Fam104a (A2A6Family with sequence similarity 104, member A) in Mus musculus [A2A6P4]

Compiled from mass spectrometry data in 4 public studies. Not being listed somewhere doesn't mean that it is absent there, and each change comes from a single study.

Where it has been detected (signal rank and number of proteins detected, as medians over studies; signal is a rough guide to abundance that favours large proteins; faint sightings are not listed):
NIH-3T3 cells | no. 2900 of 6800 (1 study)

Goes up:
primary B cells from mouse lymph nodes; MYCi361 vs untreated, both activated: 1.6x (n=3)

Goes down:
primary B cells from mouse lymph nodes; activated vs naive: 1.8x (n=3)
CD19+ B cells sorted from lymph nodes of adult C57BL/6 mice; LPS and IL-4 (24 h) vs naive: 1.6x (n=3)
B cells purified from lymph nodes of adult C57BL/6 mice; anti-IgM (40 h) vs naive: 2.8x (n=3)
B cells purified from lymph nodes of adult C57BL/6 mice; anti-IgM + anti-CD40 (40 h) vs naive: 3.8x (n=3)
B cells purified from lymph nodes of adult C57BL/6 mice; anti-IgM + anti-CD40 + IL-4 (40 h) vs naive: 2.9x (n=3)
B cells purified from lymph nodes of adult C57BL/6 mice; anti-IgM + IL-4 (40 h) vs naive: 2x (n=3)
mouse embryonic fibroblasts and early iPSC colonies during reprogramming with Yamanaka factors; CYLD-deficient vs wild-type, day 3 of reprogramming: 2x (n=3)
mouse embryonic fibroblasts and early iPSC colonies during reprogramming with Yamanaka factors; CYLD-deficient vs wild-type, day 4 of reprogramming: 1.6x (n=3)
mouse embryonic fibroblasts and early iPSC colonies during reprogramming with Yamanaka factors; day 3 vs day 0 of reprogramming, CYLD-deficient: 2.2x (n=3)
mouse MBEC4 brain microvascular endothelial cells; low arginine vs normal arginine medium, both with GCN2iB: 1.6x (n=3)